Drosophila melanogaster pug – C-1-tetrahydrofolate synthase, cytoplasmic

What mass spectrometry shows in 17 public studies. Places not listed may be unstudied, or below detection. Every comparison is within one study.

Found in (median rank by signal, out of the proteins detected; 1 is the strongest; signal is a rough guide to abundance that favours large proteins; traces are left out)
- prepupa	rank 370 of 6900 (1 study)
- whole body	rank 300 of 3100 (3 studies, 200 to 490)
- larva	rank 470 of 5100 (2 studies, 360 to 570)
- head	rank 490 of 4600 (4 studies, 69 to 550)
- flight muscle	rank 370 of 2200 (1 study)
- midgut	rank 380 of 1400 (3 studies, 330 to 640)
- female reproductive tract	rank 760 of 1700 (1 study)
- testis	rank 1500 of 5700 (1 study)

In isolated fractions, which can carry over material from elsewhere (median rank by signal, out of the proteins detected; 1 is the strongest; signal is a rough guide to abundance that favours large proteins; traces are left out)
- brain, mitochondria	rank 590 of 2000 (1 study)

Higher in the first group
- dissected guts of adult male Drosophila melanogaster; P. entomophila infection (16 h) vs uninfected: 1.5x (n=5)

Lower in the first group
- fat body of third instar Drosophila melanogaster larvae; POLγ exonuclease-deficient mtDNA mutator vs tamas wild-type control: 1.6x (n=4)

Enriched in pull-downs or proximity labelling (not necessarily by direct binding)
- NeutrAvidin pull-downs of biotinylated proteins from fat body of Drosophila melanogaster larvae 6 h after wing imaginal disc ablation; Golgi Mgat2-TurboID vs cytosolic V5-TurboID labeling: 2x (n=3)
- NeutrAvidin pull-downs of biotinylated proteins from fat body of Drosophila melanogaster larvae 6 h after wing imaginal disc ablation; ER BirA*G3-ER vs cytosolic V5-TurboID labeling: 2.1x (n=3)
- NeutrAvidin pull-downs of biotinylated proteins from fat body of Drosophila melanogaster larvae 0 h after wing imaginal disc ablation; Golgi Mgat2-TurboID vs cytosolic V5-TurboID labeling: 2x (n=3)
- NeutrAvidin pull-downs of biotinylated proteins from fat body of Drosophila melanogaster larvae 0 h after wing imaginal disc ablation; ER BirA*G3-ER vs cytosolic V5-TurboID labeling: 2.3x (n=3)